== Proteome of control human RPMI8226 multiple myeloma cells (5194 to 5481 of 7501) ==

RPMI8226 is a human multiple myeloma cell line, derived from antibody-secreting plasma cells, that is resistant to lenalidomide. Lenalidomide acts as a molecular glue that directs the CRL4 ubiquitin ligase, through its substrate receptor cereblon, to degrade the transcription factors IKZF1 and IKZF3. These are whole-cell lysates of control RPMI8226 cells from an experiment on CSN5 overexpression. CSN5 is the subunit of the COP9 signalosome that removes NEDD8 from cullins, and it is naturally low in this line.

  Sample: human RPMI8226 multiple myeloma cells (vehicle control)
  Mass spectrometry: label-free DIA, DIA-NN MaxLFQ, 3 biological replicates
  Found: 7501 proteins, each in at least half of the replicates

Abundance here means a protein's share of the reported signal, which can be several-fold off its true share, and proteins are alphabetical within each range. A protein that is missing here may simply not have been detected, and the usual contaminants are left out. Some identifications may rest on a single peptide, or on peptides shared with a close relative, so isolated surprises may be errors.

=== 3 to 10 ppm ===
  Tyrosine-protein kinase ABL2 (ABL2)
  Acyl-CoA dehydrogenase family member 10 (ACAD10)
  Acyl-CoA-binding domain-containing protein 5 (ACBD5)
  Adhesion G-protein coupled receptor V1 (ADGRV1)
  2-aminoethanethiol dioxygenase (ADO)
  Ankyrin repeat domain-containing protein 13A (ANKRD13A)
  Anoctamin-9 (ANO9)
  Rho GTPase-activating protein 31 (ARHGAP31)
  Rho GTPase-activating protein 5 (ARHGAP5)
  AT-rich interactive domain-containing protein 4A (ARID4A)
  Armadillo-like helical domain-containing protein 3 (ARMH3)
  Aryl hydrocarbon receptor nuclear translocator (ARNT)
  Ankyrin repeat and SOCS box protein 3 (ASB3)
  Arginyl-tRNA--protein transferase 1 (ATE1)
  Autophagy-related protein 16-1 (ATG16L1)
  Phospholipid-transporting ATPase IG (ATP11C)
  Beta-1,4-galactosyltransferase 3 (B4GALT3)
  Bublin coiled-coil protein (BBLN)
  BCL-6 corepressor (BCOR)
  BCL-6 corepressor-like protein 1 (BCORL1)
  Protein bicaudal D homolog 2 (BICD2)
  Bisphosphoglycerate mutase (BPGM)
  BRCA1-associated protein (BRAP)
  Bromodomain-containing protein 8 (BRD8)
  UPF0415 protein C7orf25 (C7orf25)
  Calcium/calmodulin-dependent protein kinase type 1D (CAMK1D)
  Protein CASC3 (CASC3)
  Caspase-4 (CASP4)
  Chromobox protein homolog 6 (CBX6)
  Coiled-coil domain-containing protein 127 (CCDC127)
  Coiled-coil domain-containing protein 137 (CCDC137)
  CD276 antigen (CD276)
  Leukocyte surface antigen CD53 (CD53)
  Cell division control protein 45 homolog (CDC45)
  CDK5 regulatory subunit-associated protein 2 (CDK5RAP2)
  Cyclin-dependent kinase inhibitor 1B (CDKN1B)
  CDKN2AIP N-terminal-like protein (CDKN2AIPNL)
  Phosphatidate cytidylyltransferase 2 (CDS2)
  Centromere protein H (CENPH)
  Centrosomal protein of 170 kDa (CEP170)
  Centrosomal protein 43 (CEP43)
  Centrin-3 (CETN3)
  Chondroitin sulfate synthase 1 (CHSY1)
  Chloride intracellular channel protein 5 (CLIC5)
  Citramalyl-CoA lyase, mitochondrial (CLYBL)
  COMM domain-containing protein 6 (COMMD6)
  Copine-2 (CPNE2)
  Beta-crystallin A4 (CRYBA4)
  Casein kinase I isoform gamma-1 (CSNK1G1)
  Carboxy-terminal domain RNA polymerase II polypeptide A small phosphatase 1 (CTDSP1)
  Cytochrome P450 4F11 (CYP4F11)
  Cytohesin-interacting protein (CYTIP)
  D-2-hydroxyglutarate dehydrogenase, mitochondrial (D2HGDH)
  Diacylglycerol lipase-beta (DAGLB)
  DDB1- and CUL4-associated factor 6 (DCAF6)
  Sphingolipid delta(4)-desaturase DES1 (DEGS1)
  Diacylglycerol kinase alpha (DGKA)
  Disks large homolog 3 (DLG3)
  ATP synthase subunit s, mitochondrial (DMAC2L)
  DnaJ homolog subfamily B member 2 (DNAJB2)
  DnaJ homolog subfamily C member 21 (DNAJC21)
  DNL-type zinc finger protein (DNLZ)
  Dedicator of cytokinesis protein 7 (DOCK7)
  Protein DPCD (DPCD)
  Desmoplakin (DSP)
  E3 ubiquitin-protein ligase DTX3L (DTX3L)
  Dual specificity tyrosine-phosphorylation-regulated kinase 1A (DYRK1A)
  ELL-associated factor 1 (EAF1)
  Engulfment and cell motility protein 2 (ELMO2)
  Elongator complex protein 6 (ELP6)
  Ectonucleoside triphosphate diphosphohydrolase 6 (ENTPD6)
  ELKS/Rab6-interacting/CAST family member 1 (ERC1)
  Endothelial cell-selective adhesion molecule (ESAM)
  N-acetyltransferase ESCO1 (ESCO1)
  Fatty acid desaturase 3 (FADS3)
  Constitutive coactivator of peroxisome proliferator-activated receptor gamma (FAM120B)
  Protein FAM177A1 (FAM177A1)
  Glycosaminoglycan xylosylkinase (FAM20B)
  Protein FAM234A (FAM234A)
  Protein FAM32A (FAM32A)
  F-box/LRR-repeat protein 6 (FBXL6)
  F-box/WD repeat-containing protein 11 (FBXW11)
  Adrenodoxin, mitochondrial (FDX1)
  Protein fem-1 homolog B (FEM1B)
  FIGNL1-interacting regulator of recombination and mitosis (FIRRM)
  Filamin-C (FLNC)
  Protein FMC1 homolog (FMC1)
  Forkhead box protein O3 (FOXO3)
  FERM domain-containing protein 3 (FRMD3)
  Protein furry homolog-like (FRYL)
  GA-binding protein subunit beta-2 (GABPB2)
  Ganglioside-induced differentiation-associated protein 1 (GDAP1)
  Gem-associated protein 2 (GEMIN2)
  Guided entry of tail-anchored proteins factor 1 (GET1)
  GTPase IMAP family member 2 (GIMAP2)
  Glutamine synthetase (GLUL)
  N-acetylglucosamine-1-phosphotransferase subunit gamma (GNPTG)
  Golgi SNAP receptor complex member 2 (GOSR2)
  GPN-loop GTPase 2 (GPN2)
  Protein GPR107 (GPR107)
  General transcription factor IIH subunit 5 (GTF2H5)
  Glucoside xylosyltransferase 1 (GXYLT1)
  HAUS augmin-like complex subunit 5 (HAUS5)
  Histone deacetylase 4 (HDAC4)
  Huntingtin-interacting protein 1-related protein (HIP1R)
  Protein HIRA (HIRA)
  Hexokinase-1 (HK1)
  HLA class II histocompatibility antigen, DM alpha chain (HLA-DMA)
  SWI/SNF-related matrix-associated actin-dependent regulator of chromatin subfamily E member 1-related (HMG20B)
  3-hydroxy-3-methylglutaryl-coenzyme A reductase (HMGCR)
  Protein Hook homolog 2 (HOOK2)
  Protein Hook homolog 3 (HOOK3)
  BLOC-2 complex member HPS6 (HPS6)
  Checkpoint protein HUS1 (HUS1)
  Interferon-induced protein with tetratricopeptide repeats 5 (IFIT5)
  Inhibitor of nuclear factor kappa-B kinase subunit beta (IKBKB)
  Protein ILRUN (ILRUN)
  Inhibitor of growth protein 4 (ING4)
  SOSS complex subunit C (INIP)
  Integrator complex subunit 12 (INTS12)
  Integrator complex subunit 8 (INTS8)
  Katanin p80 WD40 repeat-containing subunit B1 (KATNB1)
  Lysine-specific demethylase 4B (KDM4B)
  Uncharacterized protein KIAA1143 (KIAA1143)
  Kinesin-like protein KIF21A (KIF21A)
  Kinesin-like protein KIF3B (KIF3B)
  Lethal(3)malignant brain tumor-like protein 2 (L3MBTL2)
  LETM1 domain-containing protein 1 (LETMD1)
  Lck-interacting transmembrane adapter 1 (LIME1)
  Protein lin-54 homolog (LIN54)
  Leucine-rich alpha-2-glycoprotein (LRG1)
  LysM and putative peptidoglycan-binding domain-containing protein 2 (LYSMD2)
  LysM and putative peptidoglycan-binding domain-containing protein 3 (LYSMD3)
  Mitochondrial assembly of ribosomal large subunit protein 1 (MALSU1)
  Mannosyl-oligosaccharide 1,2-alpha-mannosidase IA (MAN1A1)
  Glycoprotein endo-alpha-1,2-mannosidase (MANEA)
  Dual specificity mitogen-activated protein kinase kinase 3 (MAP2K3)
  Mitogen-activated protein kinase 9 (MAPK9)
  E3 ubiquitin-protein ligase MARCHF5 (MARCHF5)
  MAP3K12-binding inhibitory protein 1 (MBIP)
  Mediator of RNA polymerase II transcription subunit 9 (MED9)
  tRNA N(3)-cytidine methyltransferase METTL8, mitochondrial (METTL8)
  Molybdate-anion transporter (MFSD5)
  Protein Mis18-alpha (MIS18A)
  Muskelin (MKLN1)
  MAP kinase-interacting serine/threonine-protein kinase 1 (MKNK1)
  Large ribosomal subunit protein mL51 (MRPL51)
  Myocardin-related transcription factor B (MRTFB)
  E3 ubiquitin-protein ligase MSL2 (MSL2)
  Myotubularin (MTM1)
  Mitotic-spindle organizing protein 2B (MZT2B)
  Condensin-2 complex subunit H2 (NCAPH2)
  Protein NCBP2AS2 (NCBP2AS2)
  Natural cytotoxicity triggering receptor 3 ligand 1 (NCR3LG1)
  E3 ubiquitin-protein ligase NEDD4 (NEDD4)
  Neugrin (NGRN)
  Podocin (NPHS2)
  Ribosyldihydronicotinamide dehydrogenase [quinone] (NQO2)
  5'-nucleotidase domain-containing protein 3 (NT5DC3)
  Cytosolic Fe-S cluster assembly factor NUBP1 (NUBP1)
  Iron-sulfur cluster transfer protein NUBPL (NUBPL)
  Nucleoporin NUP42 (NUP42)
  NTF2-related export protein 1 (NXT1)
  2'-5'-oligoadenylate synthase 1 (OAS1)
  2-oxoglutarate and iron-dependent oxygenase domain-containing protein 3 (OGFOD3)
  Protein Mis18-beta (OIP5)
  Origin recognition complex subunit 6 (ORC6)
  tRNA N6-adenosine threonylcarbamoyltransferase, mitochondrial (OSGEPL1)
  P2X purinoceptor 4 (P2RX4)
  Pantothenate kinase 2, mitochondrial (PANK2)
  Protein mono-ADP-ribosyltransferase PARP4 (PARP4)
  PCNA-associated factor (PCLAF)
  Protein-L-isoaspartate O-methyltransferase domain-containing protein 1 (PCMTD1)
  Pericentrin (PCNT)
  PDZ and LIM domain protein 7 (PDLIM7)
  PDZ domain-containing protein 8 (PDZD8)
  p53 apoptosis effector related to PMP-22 (PERP)
  Protein-glucosylgalactosylhydroxylysine glucosidase (PGGHG)
  PHD and RING finger domain-containing protein 1 (PHRF1)
  Phosphatidylinositol 4-kinase type 2-alpha (PI4K2A)
  Phosphatidylinositol 4-kinase type 2-beta (PI4K2B)
  GPI ethanolamine phosphate transferase 1 (PIGN)
  Serine/threonine-protein kinase N2 (PKN2)
  Zinc finger protein PLAGL2 (PLAGL2)
  1-phosphatidylinositol 4,5-bisphosphate phosphodiesterase gamma-1 (PLCG1)
  Polyamine-modulated factor 1 (PMF1)
  DNA polymerase epsilon catalytic subunit A (POLE)
  Protein O-linked-mannose beta-1,2-N-acetylglucosaminyltransferase 1 (POMGNT1)
  Liprin-beta-1 (PPFIBP1)
  RelA-associated inhibitor (PPP1R13L)
  Serine/threonine-protein phosphatase 2A regulatory subunit B'' subunit gamma (PPP2R3C)
  Serine/threonine-protein phosphatase 2B catalytic subunit beta isoform (PPP3CB)
  PR domain zinc finger protein 2 (PRDM2)
  Protein kinase C beta type (PRKCB)
  Receptor-type tyrosine-protein phosphatase mu (PTPRM)
  Transcriptional regulator protein Pur-beta (PURB)
  Rab-3A-interacting protein (RAB3IP)
  Ras-related protein Rab-43 (RAB43)
  Cell cycle checkpoint protein RAD1 (RAD1)
  Probable RNA-binding protein 23 (RBM23)
  Arginine-glutamic acid dipeptide repeats protein (RERE)
  All-trans-retinol 13,14-reductase (RETSAT)
  E3 ubiquitin-protein ligase RNF169 (RNF169)
  Rho-associated protein kinase 1 (ROCK1)
  RNA polymerase I-specific transcription initiation factor RRN3 (RRN3)
  Lysine-specific demethylase 9 (RSBN1)
  Protein-associating with the carboxyl-terminal domain of ezrin (SCYL3)
  Selenocysteine insertion sequence-binding protein 2-like (SECISBP2L)
  Histone-lysine N-methyltransferase SETDB1 (SETDB1)
  SAGA-associated factor 29 (SGF29)
  N-sulphoglucosamine sulphohydrolase (SGSH)
  Suppressor of IKBKE 1 (SIKE1)
  NAD-dependent protein deacetylase sirtuin-1 (SIRT1)
  NAD-dependent protein deacylase sirtuin-5, mitochondrial (SIRT5)
  Sodium/bile acid cotransporter 7 (SLC10A7)
  Solute carrier family 12 member 9 (SLC12A9)
  Zinc transporter 6 (SLC30A6)
  Proton-coupled zinc antiporter SLC30A9, mitochondrial (SLC30A9)
  Glucose-6-phosphate exchanger SLC37A1 (SLC37A1)
  Zinc transporter ZIP11 (SLC39A11)
  Sodium bicarbonate cotransporter 3 (SLC4A7)
  Cystine/glutamate transporter (SLC7A11)
  SWI/SNF-related matrix-associated actin-dependent regulator of chromatin subfamily A containing DEAD/H box 1 (SMARCAD1)
  Smad nuclear-interacting protein 1 (SNIP1)
  Sorting nexin-29 (SNX29)
  Cytospin-A (SPECC1L)
  Sphingosine kinase 2 (SPHK2)
  Kunitz-type protease inhibitor 2 (SPINT2)
  Signal peptide peptidase-like 2B (SPPL2B)
  Sepiapterin reductase (SPR)
  SS18-like protein 2 (SS18L2)
  CMP-N-acetylneuraminate-beta-galactosamide-alpha-2,3-sialyltransferase 1 (ST3GAL1)
  SCL-interrupting locus protein (STIL)
  Serine/threonine-protein kinase 3 (STK3)
  Transcription initiation protein SPT3 homolog (SUPT3H)
  Synaptojanin-2 (SYNJ2)
  Synergin gamma (SYNRG)
  Transforming acidic coiled-coil-containing protein 1 (TACC1)
  Transforming acidic coiled-coil-containing protein 2 (TACC2)
  TATA-box-binding protein (TBP)
  Transcription factor 4 (TCF4)
  Tubulin epsilon and delta complex protein 1 (TEDC1)
  Transcription factor AP-4 (TFAP4)
  Tight junction-associated protein 1 (TJAP1)
  Tight junction protein ZO-3 (TJP3)
  Protein lifeguard 3 (TMBIM1)
  Transmembrane protein 128 (TMEM128)
  Transmembrane protein 14C (TMEM14C)
  Transmembrane protein 161A (TMEM161A)
  Transmembrane protein 231 (TMEM231)
  Transmembrane protein 9B (TMEM9B)
  Tumor necrosis factor receptor superfamily member 10A (TNFRSF10A)
  Mitochondrial import receptor subunit TOM40B (TOMM40L)
  Mitochondrial import receptor subunit TOM7 homolog (TOMM7)
  TNF receptor-associated factor 1 (TRAF1)
  Pseudouridylate synthase TRUB2, mitochondrial (TRUB2)
  tRNA-splicing endonuclease subunit Sen2 (TSEN2)
  Tetraspanin-3 (TSPAN3)
  Twinkle mtDNA helicase (TWNK)
  Ubiquitin-conjugating enzyme E2 J2 (UBE2J2)
  E3 ubiquitin-protein ligase UHRF2 (UHRF2)
  Ubiquitin carboxyl-terminal hydrolase 37 (USP37)
  Protein UXT (UXT)
  Vezatin (VEZT)
  Transcription cofactor vestigial-like protein 4 (VGLL4)
  von Hippel-Lindau disease tumor suppressor (VHL)
  Intermembrane lipid transfer protein VPS13A (VPS13A)
  Vesicle transport through interaction with t-SNAREs homolog 1B (VTI1B)
  WD repeat-containing protein 13 (WDR13)
  WD repeat-containing protein 20 (WDR20)
  GATOR2 complex protein WDR24 (WDR24)
  WD repeat domain phosphoinositide-interacting protein 3 (WDR45B)
  WD and tetratricopeptide repeats protein 1 (WDTC1)
  Whirlin (WHRN)
  Telomerase Cajal body protein 1 (WRAP53)
  WW domain-containing oxidoreductase (WWOX)
  Exportin-6 (XPO6)
  Solute carrier family 53 member 1 (XPR1)
  Zinc finger and BTB domain-containing protein 21 (ZBTB21)
  Zinc finger and BTB domain-containing protein 40 (ZBTB40)
  Palmitoyltransferase ZDHHC17 (ZDHHC17)
  mRNA decay activator protein ZFP36L2 (ZFP36L2)
  Zinc finger protein 267 (ZNF267)
  Zinc finger protein 384 (ZNF384)
  E3 SUMO-protein ligase ZNF451 (ZNF451)
  Zinc finger protein 609 (ZNF609)
  Zinc finger protein 668 (ZNF668)
  Zinc finger X-linked protein ZXDB (ZXDB)